# Homo sapiens KRT17 – Keratin, type I cytoskeletal 17 [Q04695]

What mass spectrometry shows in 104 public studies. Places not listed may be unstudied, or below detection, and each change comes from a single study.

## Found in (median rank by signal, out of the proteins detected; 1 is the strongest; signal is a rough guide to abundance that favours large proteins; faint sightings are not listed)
* HGEK-16 gingival keratinocytes (Homo sapiens with Aggregatibacter actinomycetemcomitans)	rank 2 of 3300 (1 study)
* N/TERT-1 keratinocytes	rank 4 of 6900 (1 study)
* HGEK-16 gingival keratinocytes (Homo sapiens with Aggregatibacter aphrophilus with Aggregatibacter actinomycetemcomitans)	rank 3 of 3300 (1 study)
* HGEK-16 gingival keratinocytes (Homo sapiens with Aggregatibacter aphrophilus)	rank 3 of 3300 (1 study)
* HGEK-16 gingival keratinocytes	rank 3 of 3100 (1 study)
* head and neck squamous cell carcinoma tumor	rank 15 of 9200 (1 study)
* epidermis of skin equivalent	rank 10 of 3700 (1 study)
* stratum corneum	rank 10 of 3500 (1 study)
* organotypic epidermis	rank 16 of 6700 (1 study)
* SCC-25 cells	rank 12 of 3300 (1 study)
* oral squamous cell carcinoma	rank 16 of 4600 (1 study)
* N/TERT keratinocytes	rank 19 of 4700 (1 study)
* oral squamous cell carcinoma tissue	rank 12 of 1700 (1 study)
* skin tumor	rank 22 of 3500 (2 studies, 9 to 35)
* skin organoid epidermis	rank 33 of 7100 (1 study)
* SiHa cells	rank 15 of 1400 (1 study)
* SCC13 cells	rank 34 of 4400 (1 study)
* melanoma	rank 42 of 6100 (2 studies, 37 to 46)
* epidermis	rank 22 of 1400 (6 studies, 3 to 460)
* sweat	rank 22 of 920 (2 studies, 21 to 24)
* epidermal keratinocytes	rank 43 of 2900 (3 studies, 5 to 160)
* HaCaT cells	rank 42 of 2000 (8 studies, middle half 28 to 68)
* OKF6/TERT1 cells	rank 70 of 4100 (1 study)
* keratinocytes	rank 84 of 4100 (6 studies, 2 to 1600)
* dental plaque (microbial community with Homo sapiens)	rank 93 of 2500 (1 study)
* esophagus	rank 120 of 2800 (6 studies, 73 to 1000)
* HSC-6 cells	rank 160 of 3200 (1 study)
* fingerprint skin	rank 22 of 57 (1 study)
* skin	rank 120 of 1700 (13 studies, middle half 39 to 400)
* gingival crevicular fluid (Homo sapiens with microbial community)	rank 150 of 2500 (1 study)
* tumor interstitial fluid	rank 160 of 2200 (1 study)
* saliva (microbial community with Homo sapiens)	rank 130 of 1200 (2 studies, 74 to 180)
* SCaBER cells	rank 270 of 5400 (1 study)
* wound fluid	rank 110 of 750 (1 study)
* skin dermal-epidermal junction	rank 120 of 920 (1 study)
* dermis	rank 200 of 2300 (3 studies, 85 to 510)
* skin epidermis	rank 65 of 240 (1 study)
* lung tumor	rank 290 of 4100 (2 studies, 78 to 490)
* tonsil	rank 400 of 3600 (2 studies, 320 to 470)
* esophageal epithelium	rank 340 of 2500 (1 study)
* melanoma tumor	rank 360 of 2700 (1 study)
* seminal vesicle	rank 340 of 1800 (1 study)
* exhaled breath condensate	rank 140 of 270 (1 study)
* gingival epithelial cells	rank 310 of 1100 (1 study)
* prostate	rank 490 of 2500 (1 study)
* saliva	rank 290 of 750 (6 studies, 23 to 440)
* hair shaft	rank 220 of 440 (1 study)
* sputum	rank 510 of 2200 (2 studies, 130 to 890)
* appendix	rank 490 of 2000 (1 study)
* cervix	rank 240 of 460 (1 study)
* placenta	rank 700 of 2500 (1 study)
* thyroid	rank 680 of 2200 (1 study)
* endometrium	rank 1200 of 4000 (1 study)
* A431/CCKBR cells	rank 1100 of 3500 (1 study)
* A431 cells	rank 1300 of 4400 (3 studies, 580 to 1500)
* ocular surface	rank 820 of 1600 (1 study)
* teratoma	rank 1200 of 3400 (1 study)
* anus	rank 1200 of 2600 (1 study)
* municipal wastewater influent (microbial community with Homo sapiens)	rank 2300 of 9000 (1 study)
* adrenal gland	rank 2400 of 3600 (1 study)

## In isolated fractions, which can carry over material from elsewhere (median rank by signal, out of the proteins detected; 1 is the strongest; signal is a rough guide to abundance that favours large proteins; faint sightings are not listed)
* keratinocytes, integrin adhesion complexes	rank 15 of 1500 (1 study)
* N/TERT keratinocytes, cell surface	rank 49 of 2800 (1 study)
* N/TERT keratinocytes, culture medium	rank 64 of 740 (1 study)
* skin, soluble ECM extract	rank 69 of 700 (1 study)
* skin, amyloid fibril extract	rank 130 of 1900 (1 study)
* wound fluid, peptide fraction (<30 kDa filtrate)	rank 120 of 840 (1 study)
* salivary pellicle, 3-min pellicle	rank 92 of 350 (1 study)
* HaCaT cells, culture medium	rank 200 of 1300 (1 study)
* keratinocytes, culture medium	rank 220 of 1400 (2 studies, 45 to 400)
* DOK cells, migrasomes	rank 440 of 2300 (1 study)

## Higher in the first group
* buccal mucosa tissue of human patients; oral squamous cell carcinoma vs normal-looking adjacent mucosa: 440× (n=4)
* pan-cytokeratin-positive keratinocytes laser-microdissected from FFPE skin biopsies of people; toxic epidermal necrolysis vs healthy skin: 17× (n=5)
* esophageal biopsies from people; active eosinophilic esophagitis vs controls without active disease: 14× (n=15)
* esophageal epithelial biopsies from adults; eosinophilic esophagitis vs healthy control: 2.3× (n=10)
* human HaCaT keratinocyte cell line; UVA irradiation (24 h) vs unirradiated: 1.5× (n=5)
* culture medium of human HaCaT keratinocytes; V8 protease (24 h) vs vehicle control: 1.5× (n=5)
* laser-microdissected inner epidermis (excluding stratum corneum) of human skin biopsies; lesional vs non-lesional skin of psoriasis patients: 10× (n=8)
* laser-microdissected inner epidermis (excluding stratum corneum) of human skin biopsies; lesional psoriasis skin vs healthy control skin: 13× (n=8)
* human induced pluripotent stem cells differentiated into keratinocytes in culture; day 17 of differentiation vs day 0: 8.9× (n=5)
* human induced pluripotent stem cells differentiated into keratinocytes in culture; passage 0 vs day 17 of differentiation: 4.8× (n=5)
* sputum of people with cystic fibrosis; ELX/TEZ/IVA treatment vs baseline before treatment: 3.1× (n=23)

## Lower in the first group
* primary normal human epidermal keratinocytes (NHEK) expanded in culture; UVA irradiation (7 days) vs unirradiated: 1.8× (n=3)
* formalin-fixed paraffin-embedded non-small cell lung cancer tissue; lung adenocarcinoma vs squamous cell carcinoma: 4× (n=14)
* culture supernatant of human N/TERT keratinocytes grown on fibronectin; HPV8-E7 wild type vs empty vector: 2× (n=6)

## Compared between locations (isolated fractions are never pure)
* Homo sapiens; cultured fibroblasts vs cultured keratinocytes: 4000× lower (n=5)
* Homo sapiens; SCC-25 cells vs HSC-6 cells: 8.7× higher (n=3)